== Staphylococcus aureus SAOUHSC_02812, DUF2188 domain-containing protein [Q2G2L6] ==

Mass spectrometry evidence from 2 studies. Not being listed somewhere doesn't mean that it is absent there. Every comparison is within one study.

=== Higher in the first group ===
- ciprofloxacin-resistant vs ciprofloxacin-sensitive strain, both in TSB medium [ciprofloxacin-resistant Staphylococcus aureus (strain NCTC 8325 background) vs ciprofloxacin-sensitive Staphylococcus aureus (strain NCTC 8325 background)]: 1.9x (n=3)

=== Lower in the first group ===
- A549 cell infection environment vs TSB medium [ciprofloxacin-resistant Staphylococcus aureus (strain NCTC 8325 background)]: 4.3x (n=3)
- monensin-resistant mutant 1 vs susceptible parent strain [Staphylococcus aureus USA300 JE2 strains grown in Mueller-Hinton broth]: 2.8x (n=2)
- monensin-resistant mutant 2 vs susceptible parent strain [Staphylococcus aureus USA300 JE2 strains grown in Mueller-Hinton broth]: 16x (n=2)
- monensin-resistant mutant 3 vs susceptible parent strain [Staphylococcus aureus USA300 JE2 strains grown in Mueller-Hinton broth]: 6x (n=2)
- monensin-resistant mutant 4 vs susceptible parent strain [Staphylococcus aureus USA300 JE2 strains grown in Mueller-Hinton broth]: 21x (n=2)